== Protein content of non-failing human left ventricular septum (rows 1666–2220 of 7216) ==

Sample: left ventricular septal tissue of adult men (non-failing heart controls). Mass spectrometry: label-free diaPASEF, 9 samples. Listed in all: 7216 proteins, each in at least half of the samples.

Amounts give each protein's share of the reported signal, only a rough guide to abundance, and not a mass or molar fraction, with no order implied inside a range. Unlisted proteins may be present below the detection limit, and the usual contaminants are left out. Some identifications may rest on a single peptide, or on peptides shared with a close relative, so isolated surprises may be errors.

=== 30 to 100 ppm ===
gene,protein
AAK1,AP2-associated protein kinase 1
ABAT,"4-aminobutyrate aminotransferase, mitochondrial"
ABCE1,ATP-binding cassette sub-family E member 1
ABCF1,ATP-binding cassette sub-family F member 1
ABLIM3,Actin-binding LIM protein 3
ACIN1,Apoptotic chromatin condensation inducer in the nucleus
ACLY,ATP-citrate synthase
ACOT11,Acyl-coenzyme A thioesterase 11
ACOX2,Peroxisomal acyl-coenzyme A oxidase 2
ACSF3,"Malonate--CoA ligase ACSF3, mitochondrial"
ACTR10,Actin-related protein 10
ACY1,Aminoacylase-1
ADCY5,Adenylate cyclase type 5
ADD1,Alpha-adducin
ADI1,Acireductone dioxygenase
ADIRF,Adipogenesis regulatory factor
ADK,Adenosine kinase
ADSS2,Adenylosuccinate synthetase isozyme 2
AFG1L,AFG1-like ATPase
AHSA1,Activator of 90 kDa heat shock protein ATPase homolog 1
AIMP2,Aminoacyl tRNA synthase complex-interacting multifunctional protein 2
AIP,AH receptor-interacting protein
AKAP1,"A-kinase anchor protein 1, mitochondrial"
AKAP12,A-kinase anchor protein 12
AKR1C1,Aldo-keto reductase family 1 member C1
ALDH1A3,Retinaldehyde dehydrogenase 3
ALDH1L1,Cytosolic 10-formyltetrahydrofolate dehydrogenase
ALG13,UDP-N-acetylglucosamine transferase subunit ALG13
ALPK3,Alpha-protein kinase 3
ANP32B,Acidic leucine-rich nuclear phosphoprotein 32 family member B
AP1B1,AP-1 complex subunit beta-1
AP1M1,AP-1 complex subunit mu-1
AP4B1,AP-4 complex subunit beta-1
ARCN1,Coatomer subunit delta
ARF6,ADP-ribosylation factor 6
ARFGAP2,ADP-ribosylation factor GTPase-activating protein 2
ARHGAP17,Rho GTPase-activating protein 17
ARHGDIB,Rho GDP-dissociation inhibitor 2
ARL8A,ADP-ribosylation factor-like protein 8A
ARMC6,Armadillo repeat-containing protein 6
ARMCX2,Armadillo repeat-containing X-linked protein 2
ARPC1B,Actin-related protein 2/3 complex subunit 1B
ARPC5,Actin-related protein 2/3 complex subunit 5
ARPP19,cAMP-regulated phosphoprotein 19
ARSB,Arylsulfatase B
ARVCF,Splicing regulator ARVCF
ASPN,Asporin
ATOX1,Copper transport protein ATOX1
ATP6V0D1,V-type proton ATPase subunit d 1
ATP6V1G1,V-type proton ATPase subunit G 1
ATPAF2,ATP synthase mitochondrial F1 complex assembly factor 2
B3GLCT,"Beta-1,3-glucosyltransferase"
BAG2,BAG family molecular chaperone regulator 2
BANF1,Barrier-to-autointegration factor
BCAP29,B-cell receptor-associated protein 29
C11orf68,UPF0696 protein C11orf68
C1QC,Complement C1q subcomponent subunit C
C3orf38,Uncharacterized protein C3orf38
C4B,Complement C4-B
C4BPA,C4b-binding protein alpha chain
C8A,Complement component C8 alpha chain
C8B,Complement component C8 beta chain
CAB39,Calcium-binding protein 39
CAMSAP1,Calmodulin-regulated spectrin-associated protein 1
CARS2,"Probable cysteine--tRNA ligase, mitochondrial"
CCDC127,Coiled-coil domain-containing protein 127
CCDC51,Mitochondrial potassium channel
CCNB3,G2/mitotic-specific cyclin-B3
CCS,Copper chaperone for superoxide dismutase
CD151,CD151 antigen
CD163,Scavenger receptor cysteine-rich type 1 protein M130
CD93,Complement component C1q receptor
CD99,CD99 antigen
CDH5,Cadherin-5
CEPT1,Choline/ethanolaminephosphotransferase 1
CFI,Complement factor I
CHCHD10,"Coiled-coil-helix-coiled-coil-helix domain-containing protein 10, mitochondrial"
CHDH,"Choline dehydrogenase, mitochondrial"
CHORDC1,Cysteine and histidine-rich domain-containing protein 1
CILP,Cartilage intermediate layer protein 1
CISD3,"CDGSH iron-sulfur domain-containing protein 3, mitochondrial"
CKAP4,Cytoskeleton-associated protein 4
CLEC16A,Protein CLEC16A
CLEC3B,Tetranectin
CLGN,Calmegin
CLINT1,Clathrin interactor 1
CLPB,Mitochondrial disaggregase
CLPTM1,Putative lipid scramblase CLPTM1
CLUH,Clustered mitochondria protein homolog
CMC4,Cx9C motif-containing protein 4
COA4,"Cytochrome c oxidase assembly factor 4 homolog, mitochondrial"
COASY,Bifunctional coenzyme A synthase
COMT,Catechol O-methyltransferase
COPG1,Coatomer subunit gamma-1
COPG2,Coatomer subunit gamma-2
COPS2,COP9 signalosome complex subunit 2
COPS7A,COP9 signalosome complex subunit 7a
COPS8,COP9 signalosome complex subunit 8
COPZ1,Coatomer subunit zeta-1
CORO6,Coronin-6
COX11,"Cytochrome c oxidase assembly protein COX11, mitochondrial"
CPPED1,Serine/threonine-protein phosphatase CPPED1
CPQ,Carboxypeptidase Q
CPT1A,"Carnitine O-palmitoyltransferase 1, liver isoform"
CRELD1,Protein disulfide isomerase CRELD1
CRP,C-reactive protein
CRYL1,Lambda-crystallin homolog
CRYZL1,Quinone oxidoreductase-like protein 1
CSDE1,Cold shock domain-containing protein E1
CSE1L,Exportin-2
CSK,Tyrosine-protein kinase CSK
CSNK2B,Casein kinase II subunit beta
CSPG4,Chondroitin sulfate proteoglycan 4
CST3,Cystatin-C
CTPS2,CTP synthase 2
CTSG,Cathepsin G
CUL4A,Cullin-4A
CYFIP1,Cytoplasmic FMR1-interacting protein 1
CYP4F11,Cytochrome P450 4F11
D2HGDH,"D-2-hydroxyglutarate dehydrogenase, mitochondrial"
DAD1,Dolichyl-diphosphooligosaccharide--protein glycosyltransferase subunit DAD1
DAZAP1,DAZ-associated protein 1
DBNL,Drebrin-like protein
DCAF8,DDB1- and CUL4-associated factor 8
DCTN4,Dynactin subunit 4
DCTN5,Dynactin subunit 5
DGUOK,"Deoxyguanosine kinase, mitochondrial"
DHODH,"Dihydroorotate dehydrogenase (quinone), mitochondrial"
DHRS7C,Dehydrogenase/reductase SDR family member 7C
DIP2A,Disco-interacting protein 2 homolog A
DMAC2L,"ATP synthase subunit s, mitochondrial"
DNAJA1,DnaJ homolog subfamily A member 1
DNAJA4,DnaJ homolog subfamily A member 4
DPP3,Dipeptidyl peptidase 3
DST,Dystonin
DUT,"Deoxyuridine 5'-triphosphate nucleotidohydrolase, mitochondrial"
DYNC1I2,Cytoplasmic dynein 1 intermediate chain 2
ECHDC2,"Enoyl-CoA hydratase domain-containing protein 2, mitochondrial"
ECSIT,"Evolutionarily conserved signaling intermediate in Toll pathway, mitochondrial"
EDF1,Endothelial differentiation-related factor 1
EEA1,Early endosome antigen 1
EEF1E1,Eukaryotic translation elongation factor 1 epsilon-1
EFEMP1,EGF-containing fibulin-like extracellular matrix protein 1
EHHADH,Peroxisomal bifunctional enzyme
EIF1AY,"Eukaryotic translation initiation factor 1A, Y-chromosomal"
EIF1B,Eukaryotic translation initiation factor 1b
EIF2A,Eukaryotic translation initiation factor 2A
EIF2S2,Eukaryotic translation initiation factor 2 subunit 2
EIF2S3,Eukaryotic translation initiation factor 2 subunit 3
EIF3D,Eukaryotic translation initiation factor 3 subunit D
EIF3E,Eukaryotic translation initiation factor 3 subunit E
EIF3G,Eukaryotic translation initiation factor 3 subunit G
EIF3J,Eukaryotic translation initiation factor 3 subunit J
EIF3K,Eukaryotic translation initiation factor 3 subunit K
EIF3L,Eukaryotic translation initiation factor 3 subunit L
EIF4A3,Eukaryotic initiation factor 4A-III
EIF4G1,Eukaryotic translation initiation factor 4 gamma 1
ELFN1,Protein ELFN1
ELP4,Elongator complex protein 4
EMC1,ER membrane protein complex subunit 1
EML1,Echinoderm microtubule-associated protein-like 1
ENAH,Protein enabled homolog
ENSA,Alpha-endosulfine
EPB41,Protein 4.1
EPS15L1,Epidermal growth factor receptor substrate 15-like 1
ERLIN2,Erlin-2
ESYT2,Extended synaptotagmin-2
ETF1,Eukaryotic peptide chain release factor subunit 1
EWSR1,RNA-binding protein EWS
EXOC3,Exocyst complex component 3
EXOC6B,Exocyst complex component 6B
FAF1,FAS-associated factor 1
FAF2,FAS-associated factor 2
FAH,Fumarylacetoacetase
FAM120A,Constitutive coactivator of PPAR-gamma-like protein 1
FAM185A,Protein FAM185A
FAM210A,Protein FAM210A
FAM47E,Protein FAM47E
FBLIM1,Filamin-binding LIM protein 1
FBXO40,F-box only protein 40
FDX1,"Adrenodoxin, mitochondrial"
FILIP1,Filamin-A-interacting protein 1
FKBP10,Peptidyl-prolyl cis-trans isomerase FKBP10
FKBP1A,Peptidyl-prolyl cis-trans isomerase FKBP1A
FKBP8,Peptidyl-prolyl cis-trans isomerase FKBP8
FLII,Protein flightless-1 homolog
FNTA,Protein farnesyltransferase/geranylgeranyltransferase type-1 subunit alpha
FXR1,RNA-binding protein FXR1
G3BP1,Ras GTPase-activating protein-binding protein 1
GARS1,Glycine--tRNA ligase
GART,Trifunctional purine biosynthetic protein adenosine-3
GFER,FAD-linked sulfhydryl oxidase ALR
GIMAP1,GTPase IMAP family member 1
GMDS,"GDP-mannose 4,6 dehydratase"
GMPPB,Mannose-1-phosphate guanylyltransferase catalytic subunit beta
GNA13,Guanine nucleotide-binding protein subunit alpha-13
GPAT3,Glycerol-3-phosphate acyltransferase 3
GPNMB,Transmembrane glycoprotein NMB
GRB2,Growth factor receptor-bound protein 2
GSK3B,Glycogen synthase kinase-3 beta
GSKIP,GSK3B-interacting protein
GSPT1,Eukaryotic peptide chain release factor GTP-binding subunit ERF3A
GSPT2,Eukaryotic peptide chain release factor GTP-binding subunit ERF3B
GSTT1,Glutathione S-transferase theta-1
GSTT2/GSTT2B,Glutathione S-transferase theta-2
GSTZ1,Maleylacetoacetate isomerase
H1-10,Histone H1.10
H3-3A,Histone H3.3
HBS1L,HBS1-like protein
HCCS,Holocytochrome c-type synthase
HDDC2,5'-deoxynucleotidase HDDC2
HERC4,Probable E3 ubiquitin-protein ligase HERC4
HEXA,Beta-hexosaminidase subunit alpha
HGH1,Protein HGH1 homolog
HIGD2A,"HIG1 domain family member 2A, mitochondrial"
HLA-A,"HLA class I histocompatibility antigen, A alpha chain"
HLA-B,"HLA class I histocompatibility antigen, B alpha chain"
HMGB2,High mobility group protein B2
HMGB3,High mobility group protein B3
HMOX2,Heme oxygenase 2
HNRNPA0,Heterogeneous nuclear ribonucleoprotein A0
HNRNPUL1,Heterogeneous nuclear ribonucleoprotein U-like protein 1
HP1BP3,Heterochromatin protein 1-binding protein 3
HPCAL1,Hippocalcin-like protein 1
HPRT1,Hypoxanthine-guanine phosphoribosyltransferase
HSPA4L,Heat shock 70 kDa protein 4L
HSPH1,Heat shock protein 105 kDa
HUWE1,E3 ubiquitin-protein ligase HUWE1
IGF2R,Cation-independent mannose-6-phosphate receptor
IGHG4,Immunoglobulin heavy constant gamma 4
IGKV2D-29,Immunoglobulin kappa variable 2D-29
IGLV1-47,Immunoglobulin lambda variable 1-47
IGLV3-10,Immunoglobulin lambda variable 3-10
ILF2,Interleukin enhancer-binding factor 2
IMPDH2,Inosine-5'-monophosphate dehydrogenase 2
INPP4B,Inositol polyphosphate 4-phosphatase type II
IPO4,Importin-4
IQCJ-SCHIP1/SCHIP1,IQCJ-SCHIP1 readthrough transcript protein
ITGA5,Integrin alpha-5
ITGAV,Integrin alpha-V
ITGB1BP2,Integrin beta-1-binding protein 2
KIAA1217,Sickle tail protein homolog
KLHL31,Kelch-like protein 31
LACTB2,Endoribonuclease LACTB2
LARS1,"Leucine--tRNA ligase, cytoplasmic"
LARS2,"Leucine--tRNA ligase, mitochondrial"
LDAF1,Lipid droplet assembly factor 1
LEMD2,LEM domain-containing protein 2
LIMS1,LIM and senescent cell antigen-like-containing domain protein 1
LNPK,Endoplasmic reticulum junction formation protein lunapark
LRP1,Prolow-density lipoprotein receptor-related protein 1
LRPAP1,Alpha-2-macroglobulin receptor-associated protein
LRRC20,Leucine-rich repeat-containing protein 20
LRRC75A,Leucine-rich repeat-containing protein 75A
LRRFIP2,Leucine-rich repeat flightless-interacting protein 2
LSM3,U6 snRNA-associated Sm-like protein LSm3
LTBP2,Latent-transforming growth factor beta-binding protein 2
LUC7L3,Luc7-like protein 3
LYPLA2,Acyl-protein thioesterase 2
LZIC,Protein LZIC
MACF1,"Microtubule-actin cross-linking factor 1, isoforms 1/2/3/4/5"
MAP1LC3A,Microtubule-associated protein 1 light chain 3 alpha
MAP2K4,Dual specificity mitogen-activated protein kinase kinase 4
MAP7D1,MAP7 domain-containing protein 1
MAPK3,Mitogen-activated protein kinase 3
MAPKAPK2,MAP kinase-activated protein kinase 2
MAPKAPK3,MAP kinase-activated protein kinase 3
MATR3,Matrin-3
MAVS,Mitochondrial antiviral-signaling protein
MCEE,"Methylmalonyl-CoA epimerase, mitochondrial"
MCM7,DNA replication licensing factor MCM7
MCUR1,Mitochondrial calcium uniporter regulator 1
MDP1,Magnesium-dependent phosphatase 1
ME3,"NADP-dependent malic enzyme, mitochondrial"
MFF,Mitochondrial fission factor
MFN1,Mitofusin-1
MGLL,Monoglyceride lipase
MMAB,Corrinoid adenosyltransferase MMAB
MMRN2,Multimerin-2
MOB4,MOB-like protein phocein
MON1A,Vacuolar fusion protein MON1 homolog A
MORC3,MORC family CW-type zinc finger protein 3
MPP1,55 kDa erythrocyte membrane protein
MRE11,Double-strand break repair protein MRE11
MRPL13,Large ribosomal subunit protein uL13m
MRPL19,Large ribosomal subunit protein bL19m
MRPL22,Large ribosomal subunit protein uL22m
MRPL39,Large ribosomal subunit protein mL39
MRPL40,Large ribosomal subunit protein mL40
MRPL41,Large ribosomal subunit protein mL41
MRPL43,Large ribosomal subunit protein mL43
MRPL45,Large ribosomal subunit protein mL45
MRPL46,Large ribosomal subunit protein mL46
MRPS10,Small ribosomal subunit protein uS10m
MRPS17,Small ribosomal subunit protein uS17m
MRPS18B,Small ribosomal subunit protein mS40
MRPS28,Small ribosomal subunit protein bS1m
MRPS31,Small ribosomal subunit protein mS31
MRPS5,Small ribosomal subunit protein uS5m
MRPS7,Small ribosomal subunit protein uS7m
MRPS9,Small ribosomal subunit protein uS9m
MSI1,RNA-binding protein Musashi homolog 1
MTAP,S-methyl-5'-thioadenosine phosphorylase
MTDH,Protein LYRIC
MTIF2,"Translation initiation factor IF-2, mitochondrial"
MTIF3,"Translation initiation factor IF-3, mitochondrial"
MTMR6,"Phosphatidylinositol-3,5-bisphosphate 3-phosphatase MTMR6"
MTOR,Serine/threonine-protein kinase mTOR
MTR,Methionine synthase
MTRES1,Mitochondrial transcription rescue factor 1
MUL1,Mitochondrial ubiquitin ligase activator of NFKB 1
MYL9,Myosin regulatory light polypeptide 9
MYO18A,Unconventional myosin-XVIIIa
MYO18B,Unconventional myosin-XVIIIb
MYOC,Myocilin
NAA15,"N-alpha-acetyltransferase 15, NatA auxiliary subunit"
NADK2,"NAD kinase 2, mitochondrial"
NAGLU,Alpha-N-acetylglucosaminidase
NAPRT,Nicotinate phosphoribosyltransferase
NARS2,Asparaginyl-tRNA synthetase
NCLN,BOS complex subunit NCLN
NDRG3,Protein NDRG3
NDUFA3,NADH dehydrogenase [ubiquinone] 1 alpha subcomplex subunit 3
NDUFAF1,"Complex I intermediate-associated protein 30, mitochondrial"
NDUFAF3,NADH dehydrogenase [ubiquinone] 1 alpha subcomplex assembly factor 3
NDUFC1,"NADH dehydrogenase [ubiquinone] 1 subunit C1, mitochondrial"
NEFL,Neurofilament light polypeptide
NEK9,Serine/threonine-protein kinase Nek9
NIF3L1,NIF3-like protein 1
NME3,Nucleoside diphosphate kinase 3
NPEPL1,Probable aminopeptidase NPEPL1
NQO2,Ribosyldihydronicotinamide dehydrogenase [quinone]
NR3C2,Mineralocorticoid receptor
NSF,Vesicle-fusing ATPase
NT5C3A,Cytosolic 5'-nucleotidase 3A
NT5DC1,5'-nucleotidase domain-containing protein 1
NUCB1,Nucleobindin-1
NUDT2,Bis(5'-nucleosyl)-tetraphosphatase [asymmetrical]
ODF2L,Protein BCAP
OGA,Protein O-GlcNAcase
OPA3,Optic atrophy 3 protein
OPTN,Optineurin
OXSM,"3-oxoacyl-[acyl-carrier-protein] synthase, mitochondrial"
PACS1,Phosphofurin acidic cluster sorting protein 1
PAFAH1B2,Platelet-activating factor acetylhydrolase IB subunit alpha2
PAIP1,Polyadenylate-binding protein-interacting protein 1
PAK1,Serine/threonine-protein kinase PAK 1
PALM,Paralemmin-1
PALM2AKAP2,PALM2-AKAP2 fusion protein
PANK4,4'-phosphopantetheine phosphatase
PARVB,Beta-parvin
PCBD2,Pterin-4-alpha-carbinolamine dehydratase 2
PCDHGB7/PCDHGB6/PCDHGB2,Protocadherin gamma-B7
PCNP,PEST proteolytic signal-containing nuclear protein
PDAP1,28 kDa heat- and acid-stable phosphoprotein
PDK2,"[Pyruvate dehydrogenase (acetyl-transferring)] kinase isozyme 2, mitochondrial"
PECAM1,Platelet endothelial cell adhesion molecule
PELO,Protein pelota homolog
PERM1,PGC-1 and ERR-induced regulator in muscle protein 1
PET100,"Protein PET100 homolog, mitochondrial"
PFDN2,Prefoldin subunit 2
PFN2,Profilin-2
PGK2,Phosphoglycerate kinase 2
PGM2,Phosphopentomutase
PHLDB1,Pleckstrin homology-like domain family B member 1
PHYH,"Phytanoyl-CoA dioxygenase, peroxisomal"
PLEKHA5,Pleckstrin homology domain-containing family A member 5
PLPBP,Pyridoxal phosphate homeostasis protein
PMEL,Melanocyte protein PMEL
PMVK,Phosphomevalonate kinase
PNP,Purine nucleoside phosphorylase
PNPO,Pyridoxine-5'-phosphate oxidase
POLDIP2,Polymerase delta-interacting protein 2
POLR2E,"DNA-directed RNA polymerases I, II, and III subunit RPABC1"
PPCS,Phosphopantothenate--cysteine ligase
PPFIBP1,Liprin-beta-1
PPL,Periplakin
PPM1K,Protein phosphatase Mn(2+)-dependent 1K
PPOX,Protoporphyrinogen oxidase
PPP1CC,Serine/threonine-protein phosphatase PP1-gamma catalytic subunit
PPP2R5A,Serine/threonine-protein phosphatase 2A 56 kDa regulatory subunit alpha isoform
PPP2R5D,Serine/threonine-protein phosphatase 2A 56 kDa regulatory subunit delta isoform
PRKAG1,5'-AMP-activated protein kinase subunit gamma-1
PRKAR2B,cAMP-dependent protein kinase type II-beta regulatory subunit
PRMT5,Protein arginine N-methyltransferase 5
PRPF19,Pre-mRNA-processing factor 19
PRPF8,Pre-mRNA-processing-splicing factor 8
PRPSAP2,Phosphoribosyl pyrophosphate synthase-associated protein 2
PSMB7,Proteasome subunit beta type-7
PSMD10,26S proteasome non-ATPase regulatory subunit 10
PSMD5,26S proteasome non-ATPase regulatory subunit 5
PSMF1,Proteasome inhibitor PI31 subunit
PSPC1,Paraspeckle component 1
PTCD3,Small ribosomal subunit protein mS39
PTGFRN,Prostaglandin F2 receptor negative regulator
PTPA,Serine/threonine-protein phosphatase 2A activator
PTPRM,Receptor-type tyrosine-protein phosphatase mu
PTRHD1,Putative peptidyl-tRNA hydrolase PTRHD1
PUDP,Pseudouridine-5'-phosphatase
PUF60,Poly(U)-binding-splicing factor PUF60
PXN,Paxillin
RAB10,Ras-related protein Rab-10
RAB3GAP1,Rab3 GTPase-activating protein catalytic subunit
RAB4B,Ras-related protein Rab-4B
RAB6A,Ras-related protein Rab-6A
RABEP2,Rab GTPase-binding effector protein 2
RABGAP1L,Rab GTPase-activating protein 1-like
RABGGTA,Geranylgeranyl transferase type-2 subunit alpha
RALA,Ras-related protein Ral-A
RBBP9,Serine hydrolase RBBP9
RBCK1,RanBP-type and C3HC4-type zinc finger-containing protein 1
RBMX,"RNA-binding motif protein, X chromosome"
RBP4,Retinol-binding protein 4
RCN1,Reticulocalbin-1
REL,Proto-oncogene c-Rel
RHOA,Transforming protein RhoA
RNF39,RING finger protein 39
RO60,RNA-binding protein RO60
RPL13,Large ribosomal subunit protein eL13
RPL13A,Large ribosomal subunit protein uL13
RPL14,Large ribosomal subunit protein eL14
RPL17,Large ribosomal subunit protein uL22
RPL18A,Large ribosomal subunit protein eL20
RPL35,Large ribosomal subunit protein uL29
RPL3L,Ribosomal protein uL3-like
RPL4,Large ribosomal subunit protein uL4
RPRD1A,Regulation of nuclear pre-mRNA domain-containing protein 1A
RPS23,Small ribosomal subunit protein uS12
RPS24,Small ribosomal subunit protein eS24
RPS27,Small ribosomal subunit protein eS27
RPS28,Small ribosomal subunit protein eS28
RPS29,Small ribosomal subunit protein uS14
RPS6KA3,Ribosomal protein S6 kinase alpha-3
RRAD,GTP-binding protein RAD
RRAGA,Ras-related GTP-binding protein A
RRAS2,Ras-related protein R-Ras2
RRBP1,Ribosome-binding protein 1
RTN3,Reticulon-3
SAFB2,Scaffold attachment factor B2
SAMHD1,Deoxynucleoside triphosphate triphosphohydrolase SAMHD1
SARNP,SAP domain-containing ribonucleoprotein
SCFD1,Sec1 family domain-containing protein 1
SELENOW,Selenoprotein W
SEPTIN10,Septin-10
SEPTIN11,Septin-11
SEPTIN9,Septin-9
SERPINB8,Serpin B8
SET,Protein SET
SF3B3,Splicing factor 3B subunit 3
SFXN4,Sideroflexin-4
SLC16A1,Monocarboxylate transporter 1
SLC25A13,"Electrogenic aspartate/glutamate antiporter SLC25A13, mitochondrial"
SLC27A4,Long-chain fatty acid transport protein 4
SLC2A4,"Solute carrier family 2, facilitated glucose transporter member 4"
SLC30A9,"Proton-coupled zinc antiporter SLC30A9, mitochondrial"
SLK,STE20-like serine/threonine-protein kinase
SMPD1,Sphingomyelin phosphodiesterase
SMS,Spermine synthase
SNF8,Vacuolar-sorting protein SNF8
SNRPB/SNRPN,Small nuclear ribonucleoprotein-associated proteins B and B'
SNRPD2,Small nuclear ribonucleoprotein Sm D2
SNRPE,Small nuclear ribonucleoprotein E
SNTB2,Beta-2-syntrophin
SNX5,Sorting nexin-5
SNX6,Sorting nexin-6
SNX9,Sorting nexin-9
SPHKAP,A-kinase anchor protein SPHKAP
SQSTM1,Sequestosome-1
SRM,Spermidine synthase
SRPRB,Signal recognition particle receptor subunit beta
SRRT,Serrate RNA effector molecule homolog
SRSF4,Serine/arginine-rich splicing factor 4
SSB,Lupus La protein
SSR1,Translocon-associated protein subunit alpha
STAT1,Signal transducer and activator of transcription 1-alpha/beta
STAT3,Signal transducer and activator of transcription 3
STK24,Serine/threonine-protein kinase 24
STMN1,Stathmin
STRN,Striatin
STRN3,Striatin-3
STUB1,E3 ubiquitin-protein ligase CHIP
STXBP1,Syntaxin-binding protein 1
STYXL2,Serine/threonine/tyrosine-interacting-like protein 2
SUB1,Activated RNA polymerase II transcriptional coactivator p15
SYNE2,Nesprin-2
TACC2,Transforming acidic coiled-coil-containing protein 2
TARS1,"Threonine--tRNA ligase 1, cytoplasmic"
TATDN1,Deoxyribonuclease TATDN1
TBC1D17,TBC1 domain family member 17
TBCB,Tubulin-folding cofactor B
TBRG4,FAST kinase domain-containing protein 4
TCEAL3,Transcription elongation factor A protein-like 3
TCP11L2,T-complex protein 11-like protein 2
TECR,Very-long-chain enoyl-CoA reductase
TES,Testin
TFRC,Transferrin receptor protein 1
THAP4,Peroxynitrite isomerase THAP4
TIAL1,Nucleolysin TIAR
TIMM8B,Mitochondrial import inner membrane translocase subunit Tim8 B
TIMMDC1,"Complex I assembly factor TIMMDC1, mitochondrial"
TLR8,Toll-like receptor 8
TM7SF2,Delta(14)-sterol reductase TM7SF2
TMED7,Transmembrane emp24 domain-containing protein 7
TMEM11,"Transmembrane protein 11, mitochondrial"
TMEM120A,Transmembrane protein 120A
TMEM126B,"Complex I assembly factor TMEM126B, mitochondrial"
TMEM205,Transmembrane protein 205
TMEM245,Transmembrane protein 245
TMEM258,Dolichyl-diphosphooligosaccharide--protein glycosyltransferase subunit TMEM258
TMEM63A,Mechanosensitive cation channel TMEM63A
TMSB10,Thymosin beta-10
TMX2,Thioredoxin-related transmembrane protein 2
TNPO2,Transportin-2
TOLLIP,Toll-interacting protein
TOM1L2,TOM1-like protein 2
TOMM40L,Mitochondrial import receptor subunit TOM40B
TOMM6,Mitochondrial import receptor subunit TOM6 homolog
TOR1AIP1,Torsin-1A-interacting protein 1
TPPP,Tubulin polymerization-promoting protein
TRAPPC3,Trafficking protein particle complex subunit 3
TRIM28,Transcription intermediary factor 1-beta
TSFM,"Elongation factor Ts, mitochondrial"
TSG101,Tumor susceptibility gene 101 protein
TSPAN9,Tetraspanin-9
TUBA3C/TUBA3D,Tubulin alpha-3C chain
TUBG1,Tubulin gamma-1 chain
UBA3,NEDD8-activating enzyme E1 catalytic subunit
UBAC1,Ubiquitin-associated domain-containing protein 1
UBE2H,Ubiquitin-conjugating enzyme E2 H
UBE2I,SUMO-conjugating enzyme UBC9
UBE2K,Ubiquitin-conjugating enzyme E2 K
UBL5,Ubiquitin-like protein 5
UBQLN1,Ubiquilin-1
UBR4,E3 ubiquitin-protein ligase UBR4
UBXN11,UBX domain-containing protein 11
UCHL1,Ubiquitin carboxyl-terminal hydrolase isozyme L1
UCHL3,Ubiquitin carboxyl-terminal hydrolase isozyme L3
UFD1,Ubiquitin recognition factor in ER-associated degradation protein 1
UFL1,E3 UFM1-protein ligase 1
UROD,Uroporphyrinogen decarboxylase
USO1,General vesicular transport factor p115
VASP,Vasodilator-stimulated phosphoprotein
VCAN,Versican core protein
VKORC1,Vitamin K epoxide reductase complex subunit 1
VPS13C,Intermembrane lipid transfer protein VPS13C
VWA1,von Willebrand factor A domain-containing protein 1
VWF,von Willebrand factor
WDR77,Methylosome protein WDR77
WFS1,Wolframin
WNK1,Serine/threonine-protein kinase WNK1
XPO1,Exportin-1
XPO7,Exportin-7
YARS2,"Tyrosine--tRNA ligase, mitochondrial"
ZBTB17,Zinc finger and BTB domain-containing protein 17
ZC3H14,Zinc finger CCCH domain-containing protein 14